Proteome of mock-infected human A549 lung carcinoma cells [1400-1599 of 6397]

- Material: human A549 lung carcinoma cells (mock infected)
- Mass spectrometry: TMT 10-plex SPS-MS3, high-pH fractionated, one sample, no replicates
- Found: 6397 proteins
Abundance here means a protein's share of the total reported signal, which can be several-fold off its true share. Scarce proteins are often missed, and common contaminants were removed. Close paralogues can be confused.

| rank | gene | accession | amount (ppm) |
| --- | --- | --- | --- |
| 1400 | ARPC5 | O15511 | 180 |
| 1401 | PPFIBP1 | Q86W92 | 180 |
| 1402 | NDUFS2 | O75306 | 180 |
| 1403 | TM9SF2 | Q99805 | 180 |
| 1404 | SGPL1 | O95470 | 180 |
| 1405 | GNPDA1 | P46926 | 180 |
| 1406 | STAM2 | O75886 | 180 |
| 1407 | NAA10 | P41227 | 180 |
| 1408 | SERPINB9 | P50453 | 180 |
| 1409 | WDR3 | Q9UNX4 | 180 |
| 1410 | HOOK3 | Q86VS8 | 180 |
| 1411 | SYNRG | Q9UMZ2 | 180 |
| 1412 | QSOX2 | Q6ZRP7 | 180 |
| 1413 | ADI1 | Q9BV57 | 180 |
| 1414 | RRS1 | Q15050 | 180 |
| 1415 | PGLS | O95336 | 180 |
| 1416 | HBS1L | Q9Y450 | 180 |
| 1417 | SH3GL1 | Q99961 | 180 |
| 1418 | H1-5 | P16401 | 180 |
| 1419 | FKBP15 | Q5T1M5 | 180 |
| 1420 | PRMT3 | O60678 | 180 |
| 1421 | RACGAP1 | Q9H0H5 | 180 |
| 1422 | NFKB2 | Q00653 | 180 |
| 1423 | TMX1 | Q9H3N1 | 180 |
| 1424 | GTF2E2 | P29084 | 180 |
| 1425 | AKR1A1 | P14550 | 180 |
| 1426 | OXSR1 | O95747 | 180 |
| 1427 | MORF4L1 | Q9UBU8 | 180 |
| 1428 | CLIP2 | Q9UDT6 | 180 |
| 1429 | SMNDC1 | O75940 | 180 |
| 1430 | UPF2 | Q9HAU5 | 180 |
| 1431 | SEC62 | Q99442 | 180 |
| 1432 | KLC2 | Q9H0B6 | 180 |
| 1433 | SLIRP | Q9GZT3 | 180 |
| 1434 | EGLN1 | Q9GZT9 | 180 |
| 1435 | CPT1A | P50416 | 180 |
| 1436 | CDC23 | Q9UJX2 | 180 |
| 1437 | PPP2CB | P62714 | 180 |
| 1438 | TMEM43 | Q9BTV4 | 180 |
| 1439 | TTN | Q8WZ42 | 180 |
| 1440 | PITPNA | Q00169 | 180 |
| 1441 | CMAS | Q8NFW8 | 180 |
| 1442 | EXOC2 | Q96KP1 | 180 |
| 1443 | CPSF2 | Q9P2I0 | 180 |
| 1444 | UTP11 | Q9Y3A2 | 180 |
| 1445 | AGO2 | Q9UKV8 | 180 |
| 1446 | IQGAP2 | Q13576 | 180 |
| 1447 | MRTO4 | Q9UKD2 | 180 |
| 1448 | GSK3A | P49840 | 180 |
| 1449 | CNP | P09543 | 180 |
| 1450 | TRIP10 | Q15642 | 180 |
| 1451 | CHMP3 | Q9Y3E7 | 180 |
| 1452 | UBE2Z | Q9H832 | 180 |
| 1453 | TPD52 | P55327 | 180 |
| 1454 | LAS1L | Q9Y4W2 | 180 |
| 1455 | TXNL1 | O43396 | 180 |
| 1456 | SEC13 | P55735 | 180 |
| 1457 | RCC1 | P18754 | 180 |
| 1458 | CSTF2T | Q9H0L4 | 180 |
| 1459 | ZMYND8 | Q9ULU4 | 180 |
| 1460 | NAA35 | Q5VZE5 | 180 |
| 1461 | TUBB6 | Q9BUF5 | 180 |
| 1462 | SRSF5 | Q13243 | 180 |
| 1463 | PAWR | Q96IZ0 | 180 |
| 1464 | GTF3C3 | Q9Y5Q9 | 180 |
| 1465 | FAM98A | Q8NCA5 | 180 |
| 1466 | DYNLL1 | P63167 | 180 |
| 1467 | PSMD8 | P48556 | 180 |
| 1468 | USP34 | Q70CQ2 | 180 |
| 1469 | RNF40 | O75150 | 180 |
| 1470 | MAP1S | Q66K74 | 180 |
| 1471 | GLO1 | Q04760 | 180 |
| 1472 | HMBS | P08397 | 180 |
| 1473 | AAGAB | Q6PD74 | 180 |
| 1474 | TBL2 | Q9Y4P3 | 180 |
| 1475 | HSD17B11 | Q8NBQ5 | 180 |
| 1476 | MRPS31 | Q92665 | 180 |
| 1477 | LNPEP | Q9UIQ6 | 180 |
| 1478 | HACD3 | Q9P035 | 180 |
| 1479 | GLA | P06280 | 180 |
| 1480 | GGH | Q92820 | 180 |
| 1481 | MIA2 | Q96PC5 | 180 |
| 1482 | IL18 | Q14116 | 180 |
| 1483 | GRIPAP1 | Q4V328 | 180 |
| 1484 | SMAP | O00193 | 180 |
| 1485 | UQCRB | P14927 | 180 |
| 1486 | TRIR | Q9BQ61 | 180 |
| 1487 | DBN1 | Q16643 | 180 |
| 1488 | ANAPC1 | Q9H1A4 | 180 |
| 1489 | SPTLC2 | O15270 | 180 |
| 1490 | LYAR | Q9NX58 | 170 |
| 1491 | SNRPB | P14678 | 170 |
| 1492 | CHMP4B | Q9H444 | 170 |
| 1493 | MRPS9 | P82933 | 170 |
| 1494 | CCDC47 | Q96A33 | 170 |
| 1495 | NDUFA12 | Q9UI09 | 170 |
| 1496 | TMX2 | Q9Y320 | 170 |
| 1497 | SCAF11 | Q99590 | 170 |
| 1498 | NDUFA5 | Q16718 | 170 |
| 1499 | USP39 | Q53GS9 | 170 |
| 1500 | WDR44 | Q5JSH3 | 170 |
| 1501 | GLDC | P23378 | 170 |
| 1502 | PHF3 | Q92576 | 170 |
| 1503 | EXOSC9 | Q06265 | 170 |
| 1504 | LTN1 | O94822 | 170 |
| 1505 | TXLNG | Q9NUQ3 | 170 |
| 1506 | NOP16 | Q9Y3C1 | 170 |
| 1507 | STK3 | Q13188 | 170 |
| 1508 | NUB1 | Q9Y5A7 | 170 |
| 1509 | IMPA1 | P29218 | 170 |
| 1510 | PTPN6 | P29350 | 170 |
| 1511 | STT3B | Q8TCJ2 | 170 |
| 1512 | MIPEP | Q99797 | 170 |
| 1513 | CASK | O14936 | 170 |
| 1514 | GOLGA5 | Q8TBA6 | 170 |
| 1515 | COMT | P21964 | 170 |
| 1516 | FERMT1 | Q9BQL6 | 170 |
| 1517 | PTGES2 | Q9H7Z7 | 170 |
| 1518 | MTHFD2 | P13995 | 170 |
| 1519 | CLIC4 | Q9Y696 | 170 |
| 1520 | PSMD7 | P51665 | 170 |
| 1521 | PALLD | Q8WX93 | 170 |
| 1522 | SPART | Q8N0X7 | 170 |
| 1523 | HEATR5B | Q9P2D3 | 170 |
| 1524 | MRPL1 | Q9BYD6 | 170 |
| 1525 | NSDHL | Q15738 | 170 |
| 1526 | NUP210 | Q8TEM1 | 170 |
| 1527 | CUL5 | Q93034 | 170 |
| 1528 | PDE4D | Q08499 | 170 |
| 1529 | ACBD5 | Q5T8D3 | 170 |
| 1530 | ELMO1 | Q92556 | 170 |
| 1531 | SPATS2L | Q9NUQ6 | 170 |
| 1532 | VRK1 | Q99986 | 170 |
| 1533 | SDHB | P21912 | 170 |
| 1534 | PICALM | Q13492 | 170 |
| 1535 | UBE2C | O00762 | 170 |
| 1536 | PCNP | Q8WW12 | 170 |
| 1537 | EMD | P50402 | 170 |
| 1538 | SEC63 | Q9UGP8 | 170 |
| 1539 | NT5C2 | P49902 | 170 |
| 1540 | RABEP1 | Q15276 | 170 |
| 1541 | PRPSAP2 | O60256 | 170 |
| 1542 | PHPT1 | Q9NRX4 | 170 |
| 1543 | TIMM50 | Q3ZCQ8 | 170 |
| 1544 | MUC5B | Q9HC84 | 170 |
| 1545 | TIMELESS | Q9UNS1 | 170 |
| 1546 | MRPL11 | Q9Y3B7 | 170 |
| 1547 | PAPSS1 | O43252 | 170 |
| 1548 | ADK | P55263 | 170 |
| 1549 | DRG2 | P55039 | 170 |
| 1550 | TMF1 | P82094 | 170 |
| 1551 | EXOC6 | Q8TAG9 | 170 |
| 1552 | SEH1L | Q96EE3 | 170 |
| 1553 | GNAS | P63092 | 170 |
| 1554 | ZFYVE16 | Q7Z3T8 | 170 |
| 1555 | NUP85 | Q9BW27 | 170 |
| 1556 | PARD3 | Q8TEW0 | 170 |
| 1557 | YBX1 | P67809 | 170 |
| 1558 | RPS20 | P60866 | 170 |
| 1559 | PBDC1 | Q9BVG4 | 170 |
| 1560 | FKBP9 | O95302 | 170 |
| 1561 | PRPF31 | Q8WWY3 | 170 |
| 1562 | C9orf78 | Q9NZ63 | 170 |
| 1563 | ARHGEF28 | Q8N1W1 | 170 |
| 1564 | HINT1 | P49773 | 170 |
| 1565 | B4GALT4 | O60513 | 170 |
| 1566 | SRPRA | P08240 | 170 |
| 1567 | PSMD9 | O00233 | 170 |
| 1568 | HDAC2 | Q92769 | 170 |
| 1569 | FLOT1 | O75955 | 160 |
| 1570 | MYO19 | Q96H55 | 160 |
| 1571 | GTPBP10 | A4D1E9 | 160 |
| 1572 | FASTKD5 | Q7L8L6 | 160 |
| 1573 | MOB1B | Q7L9L4 | 160 |
| 1574 | MAD1L1 | Q9Y6D9 | 160 |
| 1575 | ATP5PF | P18859 | 160 |
| 1576 | ALDH1A3 | P47895 | 160 |
| 1577 | MICAL3 | Q7RTP6 | 160 |
| 1578 | KIF15 | Q9NS87 | 160 |
| 1579 | PPP1R9A | Q9ULJ8 | 160 |
| 1580 | GLRX | P35754 | 160 |
| 1581 | CAP2 | P40123 | 160 |
| 1582 | CBX1 | P83916 | 160 |
| 1583 | PLRG1 | O43660 | 160 |
| 1584 | ATP5PB | P24539 | 160 |
| 1585 | STXBP1 | P61764 | 160 |
| 1586 | DUT | P33316 | 160 |
| 1587 | CCDC6 | Q16204 | 160 |
| 1588 | HAT1 | O14929 | 160 |
| 1589 | GGT1 | P19440 | 160 |
| 1590 | PFDN4 | Q9NQP4 | 160 |
| 1591 | ABHD10 | Q9NUJ1 | 160 |
| 1592 | TBL3 | Q12788 | 160 |
| 1593 | NUDCD1 | Q96RS6 | 160 |
| 1594 | DHX57 | Q6P158 | 160 |
| 1595 | SFXN1 | Q9H9B4 | 160 |
| 1596 | POLDIP3 | Q9BY77 | 160 |
| 1597 | SH2D4A | Q9H788 | 160 |
| 1598 | PMPCA | Q10713 | 160 |
| 1599 | MRPL37 | Q9BZE1 | 160 |